**Vitis vinifera VIT_00s0227g00110 Glyoxylate/succinic semialdehyde reductase 1**

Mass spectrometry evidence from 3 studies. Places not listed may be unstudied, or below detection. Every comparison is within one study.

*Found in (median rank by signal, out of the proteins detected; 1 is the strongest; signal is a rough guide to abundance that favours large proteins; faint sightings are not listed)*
* leaf (Vitis vinifera with Grapevine red blotch virus); #220 of 3000 (1 study)
* leaf; #220 of 2900 (1 study)
* berry mesocarp; #230 of 1400 (1 study)
* young leaf; #340 of 2400 (1 study)
* leaf petiole (Vitis vinifera with Grapevine red blotch virus); #440 of 4000 (1 study)
* leaf petiole; #450 of 3900 (1 study)
* young leaf (Vitis vinifera with Grapevine red blotch virus); #370 of 2400 (1 study)
* berry skin (Vitis vinifera with Vitis berlandieri with Vitis riparia); #380 of 1000 (1 study)
* berry skin; #400 of 1000 (1 study)
* berry skin (Vitis vinifera with Vitis labrusca); #530 of 820 (1 study)

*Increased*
* berry mesocarp of Niagara Rosada grapevine; veraison vs pre-veraison: 1.7-fold (n=3)
* berry mesocarp of Niagara Rosada grapevine; post-veraison vs pre-veraison: 1.6-fold (n=3)